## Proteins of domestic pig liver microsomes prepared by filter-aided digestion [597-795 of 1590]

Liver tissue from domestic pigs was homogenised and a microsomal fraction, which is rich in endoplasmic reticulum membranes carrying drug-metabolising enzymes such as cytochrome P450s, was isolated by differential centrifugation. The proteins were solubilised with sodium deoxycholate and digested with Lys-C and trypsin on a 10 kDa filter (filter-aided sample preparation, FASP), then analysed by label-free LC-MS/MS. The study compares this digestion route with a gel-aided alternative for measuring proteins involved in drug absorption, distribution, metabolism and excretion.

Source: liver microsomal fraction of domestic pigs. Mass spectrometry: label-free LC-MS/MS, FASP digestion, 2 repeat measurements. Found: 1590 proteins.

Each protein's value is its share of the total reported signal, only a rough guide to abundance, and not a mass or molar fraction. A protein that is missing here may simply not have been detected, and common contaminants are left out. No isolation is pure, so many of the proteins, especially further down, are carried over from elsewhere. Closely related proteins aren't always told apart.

gene	protein id	name	share (ppm)	found in
TRIM25	K7GR70	Tripartite motif containing 25	170	2/2
ECHDC3	F1RUP0	Enoyl-CoA hydratase domain containing 3	170	2/2
RAP1B	A0A287B931	RAP1B, member of RAS oncogene family	170	2/2
ATP5MG	A0A287A725	ATP synthase F(0) complex subunit g, mitochondrial	170	2/2
NQO2	A0A286ZIQ2	N-ribosyldihydronicotinamide:quinone reductase 2	170	2/2
ATP5MD	F1RFD4	Uncharacterized protein	170	2/2
SRSF2	Q06A98	Serine/arginine-rich splicing factor 2	170	2/2
ANXA1	P19619	Annexin A1	170	2/2
SAR1B	Q5PYH3	Small COPII coat GTPase SAR1B	170	2/2
RPL32	Q6QAT0	Large ribosomal subunit protein eL32	170	2/2
DDX5	A0A286ZM27	DEAD-box helicase 5	170	2/2
FGG	I3LJW2	Fibrinogen gamma chain precursor	170	2/2
PFKL	I3LFQ5	6-phosphofructokinase	170	2/2
RAP1A	F2Z5K3	RAP1A, member of RAS oncogene family	170	2/2
LOC100515185	A0A287ARJ4	Uncharacterized protein	170	2/2
AKR1A1	P50578	Aldo-keto reductase family 1 member A1	170	2/2
PPA1	F1SUE3	Pyrophosphatase (inorganic) 1	170	2/2
RTCB	Q19PY3	RNA-splicing ligase RtcB homolog	170	2/2
BLVRB	I3LQH7	Biliverdin reductase B	170	2/2
PSMD7	A0A287AEH0	Proteasome 26S subunit, non-ATPase 7	160	2/2
C13H21orf33	A0A287ANM8	Glutamine amidotransferase class 1 domain containing 3	160	2/2
purH	B3VMR0	5-aminoimidazole-4-carboxamide ribonucleotide formyltransferase/IMP cyclohydrolase	160	2/2
NME2	Q2EN76	Nucleoside diphosphate kinase B	160	2/2
RPL37A	A0A287AME4	Ribosomal protein L37a	160	2/2
PGD	F1RIF8	6-phosphogluconate dehydrogenase, decarboxylating	160	2/2
DNAJB1	F1SCF5	DnaJ homolog subfamily B member 1	160	2/2
ACSM2B	F1RPB0	Uncharacterized protein	160	2/2
RPS29	Q6QAP6	Small ribosomal subunit protein uS14	160	2/2
HEBP1	Q5ISC6	Heme-binding protein 1	160	2/2
H1F0	A0A287BQW3	H1 histone family member 0	160	2/2
SNRPD1	A0A287AHT5	Small nuclear ribonucleoprotein D1 polypeptide	160	2/2
PLIN2	Q4PLW0	Perilipin-2	160	2/2
FIS1	A0A287ADK7	Mitochondrial fission 1 protein	160	2/2
ACADL	P79274	Long-chain specific acyl-CoA dehydrogenase, mitochondrial	160	2/2
DHRS7	F1SSI2	Dehydrogenase/reductase SDR family member 7	160	2/2
SDSL	A0A286ZID0	Serine dehydratase like	160	2/2
SEC13	F1SQA9	SEC13 homolog, nuclear pore and COPII coat complex component	160	2/2
CAVIN1	A0A286ZZ97	Caveolae associated protein 1	160	2/2
GAS2	A0A286ZZW5	Growth arrest specific 2	160	2/2
DDOST	Q29381	Dolichyl-diphosphooligosaccharide--protein glycosyltransferase 48 kDa subunit	160	2/2
TMED7	A0A287BK04	Transmembrane emp24 domain-containing protein 7 precursor	150	2/2
ISOC2	F1RMR5	Isochorismatase domain containing 2	150	2/2
CBR4	F1RIX8	Carbonyl reductase 4	150	2/2
APEH	P19205	Acylamino-acid-releasing enzyme	150	2/2
HSD11B1	F1SF47	Hydroxysteroid 11-beta dehydrogenase 1	150	2/2
PHB	F2Z543	Prohibitin	150	2/2
CLU	Q29549	Clusterin	150	2/2
PRPSAP1	F1RWP0	Phosphoribosyl pyrophosphate synthetase associated protein 1	150	2/2
RARS	F1RR89	Arginine--tRNA ligase, cytoplasmic	150	2/2
FMO3	I3LS94	Flavin-containing monooxygenase	150	2/2
LOC110260088	A0A287AVR0	Eukaryotic translation initiation factor 3 subunit C	150	2/2
PDHA1	P29804	Pyruvate dehydrogenase E1 component subunit alpha, somatic form, mitochondrial	150	2/2
PSMD13	F1RGC9	Proteasome 26S subunit, non-ATPase 13	150	2/2
SULT1C4	I3LC84	Sulfotransferase	150	2/2
IQGAP1	F1RMJ4	IQ motif containing GTPase activating protein 1	150	2/2
FOLR2	P79388	Folate binding protein	150	2/2
ECI2	F1RWZ4	Enoyl-CoA delta isomerase 2, mitochondrial	150	2/2
ACAD9	I3LUR5	Acyl-CoA dehydrogenase family member 9	150	2/2
CYP27A1	F1SRX1	Sterol 26-hydroxylase, mitochondrial	150	2/2
ARCN1	A0A287A480	Coatomer subunit delta	150	2/2
ACTR1A	F2Z5G5	Alpha-centractin	150	2/2
CP	K7GKN3	Ceruloplasmin precursor	150	2/2
EIF3E	F1S1G0	Eukaryotic translation initiation factor 3 subunit E	150	2/2
U2AF2	I3W8V7	U2 snRNP auxiliary factor large subunit	150	2/2
FLNA	A0A287AW81	Uncharacterized protein	150	2/2
RAB7A	A0A286ZP69	RAB7A, member RAS oncogene family	140	2/2
UGGT1	F1RQJ4	UDP-glucose glycoprotein glucosyltransferase 1	140	2/2
SF3B3	I3LSJ4	Splicing factor 3b subunit 3	140	2/2
ATP2A2	P11607	Sarcoplasmic/endoplasmic reticulum calcium ATPase 2	140	2/2
PSAT1	F1SIJ9	Phosphoserine aminotransferase	140	2/2
DARS	F1S0D9	Aspartyl-tRNA synthetase	140	2/2
MDH1	P11708	Malate dehydrogenase, cytoplasmic	140	2/2
OGDHL	A0A286ZWR6	Oxoglutarate dehydrogenase like	140	2/2
GC	I3LN42	GC, vitamin D binding protein	140	2/2
HACL1	F1RS83	2-hydroxyacyl-CoA lyase 1	140	2/2
DDB1	F1RIE2	Damage specific DNA binding protein 1	140	2/2
MYBBP1A	A0A286ZYY8	MYB binding protein 1a	140	2/2
APOR	Q03472	Apolipoprotein R	140	2/2
COX4I1	Q95283	Cytochrome c oxidase subunit 4 isoform 1, mitochondrial	140	2/2
GNG12	B9TRW9	Guanine nucleotide-binding protein subunit gamma	140	2/2
MAOA	Q6Q2J0	Amine oxidase [flavin-containing] A	140	2/2
VARS	A0A287BPW4	Valine--tRNA ligase	140	2/2
KPNB1	F1RWJ5	Importin subunit beta-1	140	2/2
PLG	P06867	Plasminogen	140	2/2
DHCR7	I3LKI5	7-dehydrocholesterol reductase	140	2/2
PTBP1	Q29099	Polypyrimidine tract-binding protein 1	140	2/2
AHNAK	A0A287A608	AHNAK nucleoprotein	140	2/2
KHK	I3LVE1	Ketohexokinase	140	2/2
TXN	P82460	Thioredoxin	130	2/2
FDPS	D0G6X4	Farnesyl diphosphate synthase	130	2/2
DCTN2	A0A5G2QD80	Dynactin subunit 2	130	2/2
PAICS	F1RTV5	Uncharacterized protein	130	2/2
PCYOX1	A0A287BMH4	Prenylcysteine oxidase 1	130	2/2
LPGAT1	F1S2U6	Lysophosphatidylglycerol acyltransferase 1	130	2/2
DKC1	A0A287ADD4	H/ACA ribonucleoprotein complex subunit 4	130	2/2
PSMB10	Q1W2K3	Proteasome subunit beta type	130	2/2
LRP1	K7GS03	LDL receptor related protein 1	130	2/2
ILK	I3L9C8	Integrin linked kinase	130	2/2
EIF2S1	A0A287A096	Eukaryotic translation initiation factor 2 subunit 1	130	2/2
PON2	F1SFA2	Serum paraoxonase/arylesterase 2 precursor	130	2/2
ARPC4	B5APU9	Actin-related protein 2/3 complex subunit 4	130	2/2
ERP44	B6CVD6	Endoplasmic reticulum resident protein 44 precursor	130	1/2
BTF3L4	A0A287BEU1	Transcription factor BTF3	130	2/2
SNRPD3	F2Z4Y0	Small nuclear ribonucleoprotein Sm D3	130	2/2
EHD3	A0A287B1T2	EH domain containing 3	130	2/2
RAB18	I3LC07	RAB18, member RAS oncogene family	130	2/2
APMAP	A0A287A6K7	Adipocyte plasma membrane associated protein	130	2/2
DDX6	A0A287A5V9	DEAD-box helicase 6	130	2/2
OAS1	Q29599	2'-5'-oligoadenylate synthase 1	130	2/2
LOC100623255	I3LBU0	UDP-glucuronosyltransferase	130	2/2
GIMAP4	K9IVM5	GTPase IMAP family member 4	130	2/2
ENPP1	A0A287B8S2	Ectonucleotide pyrophosphatase/phosphodiesterase 1	130	2/2
THY1	A0A287ANZ8	Thy-1 membrane glycoprotein precursor	130	2/2
CD47	Q9GKE8	Leukocyte surface antigen CD47	130	2/2
CHDH	A0A286ZM06	Choline dehydrogenase	130	2/2
MLEC	F1RJI1	Malectin	130	2/2
GSTP1	P80031	Glutathione S-transferase P	130	2/2
NAPRT1	M3TYR7	Nicotinate phosphoribosyltransferase domain containing 1	130	2/2
PCBD2	I3LUU1	Uncharacterized protein	130	2/2
INMT	A0A287B0Z8	Indolethylamine N-methyltransferase	120	2/2
NARS	F1S1X3	Asparaginyl-tRNA synthetase	120	2/2
LRPPRC	I3LIC2	Leucine rich pentatricopeptide repeat containing	120	2/2
ABCE1	F1RS49	ATP binding cassette subfamily E member 1	120	2/2
ACLY	A0A287B3W8	ATP-citrate synthase isoform 2	120	2/2
RPL22	P67985	Large ribosomal subunit protein eL22	120	2/2
LARS	I3LVK3	Leucyl-tRNA synthetase	120	2/2
MRPL40	A0A286ZP98	39S ribosomal protein L40, mitochondrial isoform 1	120	2/2
TFRC	Q8HZV3	Transferrin receptor protein 1	120	2/2
GRHPR	A0A287A1W5	Glyoxylate and hydroxypyruvate reductase	120	2/2
MMUT	Q8MI68	Methylmalonyl-CoA mutase, mitochondrial	120	2/2
TPP2	F1RLQ9	Tripeptidyl peptidase 2	120	2/2
TPM4	P67937	Tropomyosin alpha-4 chain	120	2/2
ALDH16A1	F1RHZ9	Aldehyde dehydrogenase 16 family member A1	120	2/2
EIF3D	F1SKJ5	Eukaryotic translation initiation factor 3 subunit D	120	2/2
PHYH	A0A286ZZ49	Phytanoyl-CoA dioxygenase, peroxisomal	120	2/2
QARS	M3TYW5	Glutaminyl-tRNA synthetase	120	2/2
NAGLU	A0A287A8R9	N-acetyl-alpha-glucosaminidase	120	2/2
RETSAT	F1SVB2	All-trans-retinol 13,14-reductase	120	2/2
COPE	F1S7E0	Coatomer subunit epsilon	120	2/2
SNRPC	F1RZ16	U1 small nuclear ribonucleoprotein C	120	2/2
MYO1C	I3LIL4	Myosin IC	120	2/2
DHRS11	F1S1B9	Dehydrogenase/reductase SDR family member 11	120	2/2
LOC100153899	F1SCD0	Serpin domain-containing protein	120	2/2
PRDX2	P52552	Peroxiredoxin-2	120	2/2
A0A286ZLR0	A0A286ZLR0	Uncharacterized protein	120	2/2
ABCC3	F1RTA1	ATP binding cassette subfamily C member 3	120	2/2
DDX1	F1SCS1	DEAD-box helicase 1	110	2/2
DERA	F1SQY2	Deoxyribose-phosphate aldolase	110	2/2
MGST3	Q2EN77	Microsomal glutathione S-transferase 3	110	2/2
FKBP2	A0A287ACX4	Peptidylprolyl isomerase	110	2/2
METAP2	A0A287AD42	Methionine aminopeptidase 2	110	2/2
MRPS36	A0A287B719	Uncharacterized protein	110	2/2
MCAT	A0A286ZXK8	Malonyl-CoA-acyl carrier protein transacylase	110	2/2
GSR	F1RX66	Glutathione reductase	110	2/2
SPCS2	F1SUP2	Uncharacterized protein	110	2/2
SLC37A4	A0A287BS88	Glucose-6-phosphate exchanger SLC37A4	110	2/2
S100A9	C3S7K6	Calcium-binding protein A9	110	2/2
RHOA	I3LVS7	Transforming protein RhoA	110	2/2
CAPZB	A0PFK7	F-actin-capping protein subunit beta	110	2/2
EPRS	F1S9K5	Glutamyl-prolyl-tRNA synthetase	110	2/2
TSFM	A0A287AVW2	Elongation factor Ts, mitochondrial	110	2/2
PPP1CB	P61292	Serine/threonine-protein phosphatase PP1-beta catalytic subunit	110	2/2
SNRPN	I3LBT8	Small nuclear ribonucleoprotein-associated protein	110	2/2
FAM120A	F1SUD6	Family with sequence similarity 120A	110	2/2
EPB41L2	F1S3M9	Erythrocyte membrane protein band 4.1 like 2	110	2/2
LRRC59	I3L995	Leucine-rich repeat-containing protein 59	110	2/2
PSMB5	A0A287AGG3	Proteasome subunit beta type	110	2/2
ENOSF1	I3LC92	Mitochondrial enolase superfamily member 1	110	2/2
TAGLN	F1SJS8	Transgelin	110	2/2
LACTB2	F1RU12	Endoribonuclease LACTB2	110	2/2
TMEM205	F1SA12	Transmembrane protein 205	110	2/2
YBX3	F1SQ46	Y-box binding protein 3	110	1/2
RPL35A	A0A287B003	Uncharacterized protein	110	2/2
GNAS	P29797	Guanine nucleotide-binding protein G(s) subunit alpha	110	2/2
SF3B1	A0A286ZHW0	Splicing factor 3b subunit 1	110	2/2
ILVBL	A0A286ZIW5	IlvB acetolactate synthase like	110	2/2
DYNLL2	F2Z536	Dynein light chain	110	2/2
SOD1	P04178	Superoxide dismutase [Cu-Zn]	110	2/2
NDUFA4	I3LJI1	Cytochrome c oxidase subunit NDUFA4	110	2/2
GNAI3	Q06AS8	G protein subunit alpha i3	110	2/2
IARS	I3LKK0	Isoleucyl-tRNA synthetase	110	2/2
PGRMC2	A0A288CFW1	Membrane-associated progesterone receptor component 2	110	2/2
TFAM	Q5D144	Transcription factor A, mitochondrial	110	2/2
ABCD3	A0A287BHJ6	ATP-binding cassette sub-family D member 3	100	2/2
RPS27L	F2Z5B7	40S ribosomal protein S27	100	1/2
FAAH	Q9TUI8	Fatty-acid amide hydrolase 1	100	2/2
CENPV	F1SDE3	Uncharacterized protein	100	2/2
CTSS	F1SS93	Cathepsin S	100	2/2
RAB2A	F1RT87	RAB2A, member RAS oncogene family	100	2/2
A0A287B5G0	A0A287B5G0	Ig-like domain-containing protein	100	2/2
LOC100513779	A0A286ZR69	Uncharacterized protein	100	2/2
HIBCH	F1SN52	3-hydroxyisobutyryl-CoA hydrolase, mitochondrial	100	2/2
RPL23	P62831	Large ribosomal subunit protein uL14	100	2/2
PPP2R1A	P54612	Serine/threonine-protein phosphatase 2A 65 kDa regulatory subunit A alpha isoform	100	2/2
SERPINC1	F2Z5E2	Antithrombin-III precursor	100	2/2
NMNAT1	F1RIG0	Nicotinamide-nucleotide adenylyltransferase	100	2/2
RAB6A	A0A287BI63	Ras-related protein Rab-6A	100	2/2
COPS3	A0A287AZA3	COP9 signalosome complex subunit 3	100	2/2
PRKCSH	F1S596	Glucosidase 2 subunit beta precursor	100	2/2